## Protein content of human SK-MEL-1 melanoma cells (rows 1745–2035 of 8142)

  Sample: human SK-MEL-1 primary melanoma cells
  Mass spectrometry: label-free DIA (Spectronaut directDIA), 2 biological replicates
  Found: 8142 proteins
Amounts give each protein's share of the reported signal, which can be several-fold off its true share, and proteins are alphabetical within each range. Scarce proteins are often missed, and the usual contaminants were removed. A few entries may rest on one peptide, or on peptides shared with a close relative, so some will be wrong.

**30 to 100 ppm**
symbol	accession	name
AAK1	Q2M2I8	AP2-associated protein kinase 1
AARSD1	Q9BTE6	Alanyl-tRNA editing protein Aarsd1
ABCB1	P08183	ATP-dependent translocase ABCB1
ABCF1	Q8NE71	ATP-binding cassette sub-family F member 1
ABCF2	Q9UG63	ATP-binding cassette sub-family F member 2
ACO1	P21399	Cytoplasmic aconitate hydratase
ACOT1	Q86TX2	Acyl-coenzyme A thioesterase 1
ACYP1	P07311	Acylphosphatase-1
ADAM10	O14672	Disintegrin and metalloproteinase domain-containing protein 10
AHCYL1	O43865	S-adenosylhomocysteine hydrolase-like protein 1
AIFM2	Q9BRQ8	Ferroptosis suppressor protein 1
ALDH18A1	P54886	Delta-1-pyrroline-5-carboxylate synthase
AP3M2	P53677	AP-3 complex subunit mu-2
APPL1	Q9UKG1	DCC-interacting protein 13-alpha
ARFGAP3	Q9NP61	ADP-ribosylation factor GTPase-activating protein 3
ARFGEF2	Q9Y6D5	Brefeldin A-inhibited guanine nucleotide-exchange protein 2
ARPC5L	Q9BPX5	Actin-related protein 2/3 complex subunit 5-like protein
ATAD1	Q8NBU5	Outer mitochondrial transmembrane helix translocase
ATP5MJ	P56378	ATP synthase F(0) complex subunit j, mitochondrial
ATP6V1D	Q9Y5K8	V-type proton ATPase subunit D
ATPAF1	Q5TC12	ATP synthase mitochondrial F1 complex assembly factor 1
BRI3BP	Q8WY22	BRI3-binding protein
C11orf68	Q9H3H3	UPF0696 protein C11orf68
C4BPA	P04003	C4b-binding protein alpha chain
CAMK2D	Q13557	Calcium/calmodulin-dependent protein kinase type II subunit delta
CARHSP1	Q9Y2V2	Calcium-regulated heat-stable protein 1
CASP3	P42574	Caspase-3
CCDC38	Q502W7	Coiled-coil domain-containing protein 38
CCDC43	Q96MW1	Coiled-coil domain-containing protein 43
CCDC47	Q96A33	PAT complex subunit CCDC47
CFAP20	Q9Y6A4	Cilia- and flagella-associated protein 20
CHAF1A	Q13111	Chromatin assembly factor 1 subunit A
CHLSN	Q9BRJ6	Protein cholesin
CISD1	Q9NZ45	CDGSH iron-sulfur domain-containing protein 1
CISD2	Q8N5K1	CDGSH iron-sulfur domain-containing protein 2
CLPP	Q16740	ATP-dependent Clp protease proteolytic subunit, mitochondrial
CLPX	O76031	ATP-dependent clpX-like chaperone, mitochondrial
CNN3	Q15417	Calponin-3
COA6	Q5JTJ3	Cytochrome c oxidase assembly factor 6 homolog
COLGALT1	Q8NBJ5	Procollagen galactosyltransferase 1
COPS7B	Q9H9Q2	COP9 signalosome complex subunit 7b
COQ6	Q9Y2Z9	Ubiquinone biosynthesis monooxygenase COQ6, mitochondrial
COX7C	P15954	Cytochrome c oxidase subunit 7C, mitochondrial
CPSF7	Q8N684	Cleavage and polyadenylation specificity factor subunit 7
CRK	P46108	Adapter molecule crk
CSNK2A2	P19784	Casein kinase II subunit alpha'
CSPG4	Q6UVK1	Chondroitin sulfate proteoglycan 4
CTTNBP2	Q8WZ74	Cortactin-binding protein 2
CUL1	Q13616	Cullin-1
CUL2	Q13617	Cullin-2
CUL4B	Q13620	Cullin-4B
DCUN1D1	Q96GG9	DCN1-like protein 1
DDAH2	O95865	Putative hydrolase DDAH2
DHX8	Q14562	ATP-dependent RNA helicase DHX8
DKC1	O60832	H/ACA ribonucleoprotein complex subunit DKC1
DNAJA1	P31689	DnaJ homolog subfamily A member 1
DNAJC19	Q96DA6	Mitochondrial import inner membrane translocase subunit TIM14
DNAJC7	Q99615	DnaJ homolog subfamily C member 7
DNAJC8	O75937	DnaJ homolog subfamily C member 8
DNAL4	O96015	Dynein axonemal light chain 4
DNASE2	O00115	Deoxyribonuclease-2-alpha
DOCK7	Q96N67	Dedicator of cytokinesis protein 7
DPYSL2	Q16555	Dihydropyrimidinase-related protein 2
DR1	Q01658	Protein Dr1
DRAP1	Q14919	Dr1-associated corepressor
ECHDC1	Q9NTX5	Ethylmalonyl-CoA decarboxylase
EDC4	Q6P2E9	Enhancer of mRNA-decapping protein 4
EIF4A2	Q14240	Eukaryotic initiation factor 4A-II
EMC2	Q15006	ER membrane protein complex subunit 2
EMG1	Q92979	Ribosomal RNA small subunit methyltransferase NEP1
ENTPD1	P49961	Ectonucleoside triphosphate diphosphohydrolase 1
EPHA2	P29317	Ephrin type-A receptor 2
EPHX1	P07099	Epoxide hydrolase 1
EXOC4	Q96A65	Exocyst complex component 4
EXOSC8	Q96B26	Exosome complex component RRP43
FAHD1	Q6P587	Oxaloacetate tautomerase FAHD1, mitochondrial
FAM50A	Q14320	Protein FAM50A
FBXL17	Q9UF56	F-box/LRR-repeat protein 17
FBXO7	Q9Y3I1	F-box only protein 7
FDFT1	P37268	Squalene synthase
FDX1	P10109	Adrenodoxin, mitochondrial
FIS1	Q9Y3D6	Mitochondrial fission 1 protein
FKBP10	Q96AY3	Peptidyl-prolyl cis-trans isomerase FKBP10
FMR1	Q06787	Fragile X messenger ribonucleoprotein 1
FN3K	Q9H479	Fructosamine-3-kinase
FOXK1	P85037	Forkhead box protein K1
FUBP3	Q96I24	Far upstream element-binding protein 3
FUCA2	Q9BTY2	Plasma alpha-L-fucosidase
GALK1	P51570	Galactokinase
GAPVD1	Q14C86	GTPase-activating protein and VPS9 domain-containing protein 1
GBA1	P04062	Lysosomal acid glucosylceramidase
GCAT	O75600	2-amino-3-ketobutyrate coenzyme A ligase, mitochondrial
GNL3	Q9BVP2	Guanine nucleotide-binding protein-like 3
GRWD1	Q9BQ67	Glutamate-rich WD repeat-containing protein 1
GSDMD	P57764	Gasdermin-D
GTF2F1	P35269	General transcription factor IIF subunit 1
GTF2I	P78347	General transcription factor II-I
GUK1	Q16774	Guanylate kinase
HDAC1	Q13547	Histone deacetylase 1
HDGFL3	Q9Y3E1	Hepatoma-derived growth factor-related protein 3
HGS	O14964	Hepatocyte growth factor-regulated tyrosine kinase substrate
HMBS	P08397	Porphobilinogen deaminase
HMOX2	P30519	Heme oxygenase 2
HOOK3	Q86VS8	Protein Hook homolog 3
HSPBP1	Q9NZL4	Hsp70-binding protein 1
HTATIP2	Q9BUP3	Protein HTATIP2
HUWE1	Q7Z6Z7	E3 ubiquitin-protein ligase HUWE1
IL16	Q14005	Pro-interleukin-16
ILKAP	Q9H0C8	Integrin-linked kinase-associated serine/threonine phosphatase 2C
IMPDH1	P20839	Inosine-5'-monophosphate dehydrogenase 1
ISOC1	Q96CN7	Isochorismatase domain-containing protein 1
KIF13B	Q9NQT8	Kinesin-like protein KIF13B
KRR1	Q13601	KRR1 small subunit processome component homolog
LAMTOR3	Q9UHA4	Ragulator complex protein LAMTOR3
LCMT1	Q9UIC8	Leucine carboxyl methyltransferase 1
LIG3	P49916	DNA ligase 3
LRRK1	Q38SD2	Leucine-rich repeat serine/threonine-protein kinase 1
LSM4	Q9Y4Z0	U6 snRNA-associated Sm-like protein LSm4
LSM7	Q9UK45	U6 snRNA-associated Sm-like protein LSm7
LYPLA2	O95372	Acyl-protein thioesterase 2
LYRM7	Q5U5X0	Complex III assembly factor LYRM7
LZIC	Q8WZA0	Protein LZIC
LZTS1	Q9Y250	Leucine zipper putative tumor suppressor 1
MACF1	Q9UPN3	Microtubule-actin cross-linking factor 1, isoforms 1/2/3/4/5
MAN2B1	O00754	Lysosomal alpha-mannosidase
MAP1B	P46821	Microtubule-associated protein 1B
MAP1S	Q66K74	Microtubule-associated protein 1S
MAP2K6	P52564	Dual specificity mitogen-activated protein kinase kinase 6
MEIOC	A2RUB1	Meiosis-specific coiled-coil domain-containing protein MEIOC
MOB1B/MOB1A	Q7L9L4	MOB kinase activator 1B
MOB4	Q9Y3A3	MOB-like protein phocein
MRPL15	Q9P015	Large ribosomal subunit protein uL15m
MRPL2	Q5T653	Large ribosomal subunit protein uL2m
MRPL22	Q9NWU5	Large ribosomal subunit protein uL22m
MRPL34	Q9BQ48	Large ribosomal subunit protein bL34m
MRPL4	Q9BYD3	Large ribosomal subunit protein uL4m
MRPL58	Q14197	Large ribosomal subunit protein mL62
MRPS11	P82912	Small ribosomal subunit protein uS11m
MRPS18A	Q9NVS2	Large ribosomal subunit protein mL66
MRPS18B	Q9Y676	Small ribosomal subunit protein mS40
MRPS2	Q9Y399	Small ribosomal subunit protein uS2m
MRPS23	Q9Y3D9	Small ribosomal subunit protein mS23
MRPS6	P82932	Small ribosomal subunit protein bS6m
MSRB2	Q9Y3D2	Methionine-R-sulfoxide reductase B2, mitochondrial
MT-ATP6	P00846	ATP synthase F(0) complex subunit a
MYBBP1A	Q9BQG0	Myb-binding protein 1A
MYO1C	O00159	Unconventional myosin-Ic
NAA50	Q9GZZ1	N-alpha-acetyltransferase 50
NCEH1	Q6PIU2	Neutral cholesterol ester hydrolase 1
NDUFA10	O95299	NADH dehydrogenase [ubiquinone] 1 alpha subcomplex subunit 10, mitochondrial
NDUFA12	Q9UI09	NADH dehydrogenase [ubiquinone] 1 alpha subcomplex subunit 12
NDUFA6	P56556	NADH dehydrogenase [ubiquinone] 1 alpha subcomplex subunit 6
NEK7	Q8TDX7	Serine/threonine-protein kinase Nek7
NENF	Q9UMX5	Neudesin
NFS1	Q9Y697	Cysteine desulfurase
NOC2L	Q9Y3T9	Nucleolar complex protein 2 homolog
NOC4L	Q9BVI4	Nucleolar complex protein 4 homolog
NOL9	Q5SY16	Polynucleotide 5'-hydroxyl-kinase NOL9
NT5C3A	Q9H0P0	Cytosolic 5'-nucleotidase 3A
NTPCR	Q9BSD7	Cancer-related nucleoside-triphosphatase
NUBP1	P53384	Cytosolic Fe-S cluster assembly factor NUBP1
NUFIP2	Q7Z417	FMR1-interacting protein NUFIP2
NUP153	P49790	Nuclear pore complex protein Nup153
NUP155	O75694	Nuclear pore complex protein Nup155
NUP205	Q92621	Nuclear pore complex protein Nup205
NUP98	P52948	Nuclear pore complex protein Nup98-Nup96
OSTF1	Q92882	Osteoclast-stimulating factor 1
OXSR1	O95747	Serine/threonine-protein kinase OSR1
PAAF1	Q9BRP4	Proteasomal ATPase-associated factor 1
PAK1	Q13153	Serine/threonine-protein kinase PAK 1
PCBP3	P57721	Poly(rC)-binding protein 3
PDE6C	P51160	Cone cGMP-specific 3',5'-cyclic phosphodiesterase subunit alpha'
PDK3	Q15120	[Pyruvate dehydrogenase (acetyl-transferring)] kinase isozyme 3, mitochondrial
PDLIM4	P50479	PDZ and LIM domain protein 4
PDXP	Q96GD0	Chronophin
PFAS	O15067	Phosphoribosylformylglycinamidine synthase
PICALM	Q13492	Phosphatidylinositol-binding clathrin assembly protein
PKD1	P98161	Polycystin-1
PKIG	Q9Y2B9	cAMP-dependent protein kinase inhibitor gamma
PLOD3	O60568	Multifunctional procollagen lysine hydroxylase and glycosyltransferase LH3
PMM2	O15305	Phosphomannomutase 2
PMVK	Q15126	Phosphomevalonate kinase
PNKP	Q96T60	Bifunctional polynucleotide phosphatase/kinase
PNP	P00491	Purine nucleoside phosphorylase
POLDIP2	Q9Y2S7	Polymerase delta-interacting protein 2
POLR1A	O95602	DNA-directed RNA polymerase I subunit RPA1
POLR2B	P30876	DNA-directed RNA polymerase II subunit RPB2
POLR2H	P52434	DNA-directed RNA polymerases I, II, and III subunit RPABC3
PPA2	Q9H2U2	Inorganic pyrophosphatase 2, mitochondrial
PPCS	Q9HAB8	Phosphopantothenate--cysteine ligase
PPID	Q08752	Peptidyl-prolyl cis-trans isomerase D
PPM1B	O75688	Protein phosphatase 1B
PPM1F	P49593	Protein phosphatase 1F
PPP1R14B	Q96C90	Protein phosphatase 1 regulatory subunit 14B
PPP1R2	P41236	Protein phosphatase inhibitor 2
PRKRA	O75569	Interferon-inducible double-stranded RNA-dependent protein kinase activator A
PRP4K	Q13523	Serine/threonine-protein kinase PRP4 homolog
PRPF4	O43172	U4/U6 small nuclear ribonucleoprotein Prp4
PRPSAP1	Q14558	Phosphoribosyl pyrophosphate synthase-associated protein 1
PRPSAP2	O60256	Phosphoribosyl pyrophosphate synthase-associated protein 2
PRRC2C	Q9Y520	Protein PRRC2C
PRUNE1	Q86TP1	Exopolyphosphatase PRUNE1
PSMD10	O75832	26S proteasome non-ATPase regulatory subunit 10
PTCD3	Q96EY7	Small ribosomal subunit protein mS39
PTGFRN	Q9P2B2	Prostaglandin F2 receptor negative regulator
PXN	P49023	Paxillin
QPRT	Q15274	Nicotinate-nucleotide pyrophosphorylase [carboxylating]
RAB18	Q9NP72	Ras-related protein Rab-18
RAB3A	P20336	Ras-related protein Rab-3A
RAB6C	Q9H0N0	Ras-related protein Rab-6C
RANBP3	Q9H6Z4	Ran-binding protein 3
RAP1GDS1	P52306	Rap1 GTPase-GDP dissociation stimulator 1
RBBP5	Q15291	Retinoblastoma-binding protein 5
RBFOX2	O43251	RNA binding protein fox-1 homolog 2
REEP5	Q00765	Receptor expression-enhancing protein 5
RENBP	P51606	N-acylglucosamine 2-epimerase
RIC8A	Q9NPQ8	Chaperone Ric-8A
RMDN1	Q96DB5	Regulator of microtubule dynamics protein 1
RPS6KA3	P51812	Ribosomal protein S6 kinase alpha-3
RRAGA	Q7L523	Ras-related GTP-binding protein A
RRBP1	Q9P2E9	Ribosome-binding protein 1
RRM1	P23921	Ribonucleoside-diphosphate reductase large subunit
RRP1B	Q14684	Ribosomal RNA processing protein 1 homolog B
SCRN1	Q12765	Secernin-1
SCYL1	Q96KG9	N-terminal kinase-like protein
SDF2L1	Q9HCN8	Stromal cell-derived factor 2-like protein 1
SEC16A	O15027	Protein transport protein Sec16A
SEC23IP	Q9Y6Y8	SEC23-interacting protein
SEPHS1	P49903	Selenide, water dikinase 1
SERPINE2	P07093	Glia-derived nexin
SFSWAP	Q12872	Splicing factor, suppressor of white-apricot homolog
SH3BP1	Q9Y3L3	SH3 domain-binding protein 1
SHMT1	P34896	Serine hydroxymethyltransferase, cytosolic
SKIC3	Q6PGP7	Superkiller complex protein 3
SLAIN2	Q9P270	SLAIN motif-containing protein 2
SLC25A22	Q9H936	Mitochondrial glutamate carrier 1
SLC2A1	P11166	Solute carrier family 2, facilitated glucose transporter member 1
SLC35A4	L0R6Q1	SLC35A4 upstream open reading frame protein
SLK	Q9H2G2	STE20-like serine/threonine-protein kinase
SMARCE1	Q969G3	SWI/SNF-related matrix-associated actin-dependent regulator of chromatin subfamily E member 1
SMC2	O95347	Structural maintenance of chromosomes protein 2
SNRNP40	Q96DI7	U5 small nuclear ribonucleoprotein 40 kDa protein
SON	P18583	Protein SON
SPART	Q8N0X7	Spartin
SPCS2	Q15005	Signal peptidase complex subunit 2
SPG21	Q9NZD8	Maspardin
SQSTM1	Q13501	Sequestosome-1
SRPRB	Q9Y5M8	Signal recognition particle receptor subunit beta
SRRM1	Q8IYB3	Serine/arginine repetitive matrix protein 1
SRSF5	Q13243	Serine/arginine-rich splicing factor 5
SSR3	Q9UNL2	Translocon-associated protein subunit gamma
STAT3	P40763	Signal transducer and activator of transcription 3
STIM1	Q13586	Stromal interaction molecule 1
STRBP	Q96SI9	Spermatid perinuclear RNA-binding protein
SYNGR1	O43759	Synaptogyrin-1
TAOK3	Q9H2K8	Serine/threonine-protein kinase TAO3
TCERG1	O14776	Transcription elongation regulator 1
TIPRL	O75663	TIP41-like protein
TK1	P04183	Thymidine kinase, cytosolic
TKFC	Q3LXA3	Triokinase/FMN cyclase
TM9SF2	Q99805	Transmembrane 9 superfamily member 2
TMA7	Q9Y2S6	Translation machinery-associated protein 7
TMED7	Q9Y3B3	Transmembrane emp24 domain-containing protein 7
TMEM165	Q9HC07	Putative divalent cation/proton antiporter TMEM165
TMEM30A	Q9NV96	Cell cycle control protein 50A
TMSB4X	P62328	Thymosin beta-4
TOMM5	Q8N4H5	Mitochondrial import receptor subunit TOM5 homolog
TOP1	P11387	DNA topoisomerase 1
TRA2A	Q13595	Transformer-2 protein homolog alpha
TRIR	Q9BQ61	Telomerase RNA component interacting RNase
TSG101	Q99816	Tumor susceptibility gene 101 protein
TTC1	Q99614	Tetratricopeptide repeat protein 1
TUBB4A	P04350	Tubulin beta-4A chain
TXLNA	P40222	Alpha-taxilin
TYRP1	P17643	5,6-dihydroxyindole-2-carboxylic acid oxidase
U2SURP	O15042	U2 snRNP-associated SURP motif-containing protein
UBE2O	Q9C0C9	(E3-independent) E2 ubiquitin-conjugating enzyme
UBE3A	Q05086	Ubiquitin-protein ligase E3A
UBTF	P17480	Nucleolar transcription factor 1
UCHL1	P09936	Ubiquitin carboxyl-terminal hydrolase isozyme L1
UFC1	Q9Y3C8	Ubiquitin-fold modifier-conjugating enzyme 1
UQCR10	Q9UDW1	Cytochrome b-c1 complex subunit 9
USP39	Q53GS9	Ubiquitin carboxyl-terminal hydrolase 39
VPS11	Q9H270	Vacuolar protein sorting-associated protein 11 homolog
VPS16	Q9H269	Vacuolar protein sorting-associated protein 16 homolog
VTA1	Q9NP79	Vacuolar protein sorting-associated protein VTA1 homolog
WDR18	Q9BV38	WD repeat-containing protein 18
WDR5	P61964	WD repeat-containing protein 5
ZC3HAV1	Q7Z2W4	Zinc finger CCCH-type antiviral protein 1
ZNF385A	Q96PM9	Zinc finger protein 385A
ZYX	Q15942	Zyxin